Sus scrofa KCTD14, BTB domain-containing protein [A0A287AC80]

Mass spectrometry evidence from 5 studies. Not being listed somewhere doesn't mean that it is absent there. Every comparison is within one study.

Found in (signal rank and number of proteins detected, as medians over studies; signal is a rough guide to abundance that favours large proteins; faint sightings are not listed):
• endometrium	rank 2500 of 5100 (1 study)
• pancreas	rank 3200 of 6500 (2 studies, 2600 to 3800)
• pancreatic ductal organoids	rank 4200 of 8300 (1 study)
• pituitary gland	rank 3800 of 6400 (1 study)